## PE O-18:0_22:0

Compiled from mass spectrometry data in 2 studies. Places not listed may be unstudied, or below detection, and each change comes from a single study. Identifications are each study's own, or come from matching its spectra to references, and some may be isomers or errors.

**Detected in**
whole body (Haemonchus contortus) [1 study]
basal ganglia (Mus musculus) [1 study]
cerebellum (Mus musculus) [1 study]
cerebral cortex (Mus musculus) [1 study]
hippocampus (Mus musculus) [1 study]
hypothalamus (Mus musculus) [1 study]
medulla (Mus musculus) [1 study]
midbrain (Mus musculus) [1 study]
pons (Mus musculus) [1 study]
thalamus (Mus musculus) [1 study]

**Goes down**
16 weeks vs 3 weeks old [cerebellum of male and female C57BL/6NCrl mice]: 5.2x (n=16)
16 weeks vs 3 weeks old [cerebral cortex of male and female C57BL/6NCrl mice]: 14x (n=16)

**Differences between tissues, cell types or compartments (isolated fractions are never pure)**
cerebellum vs cerebral cortex, both 16 weeks old [Mus musculus]: 3.6x higher (n=16)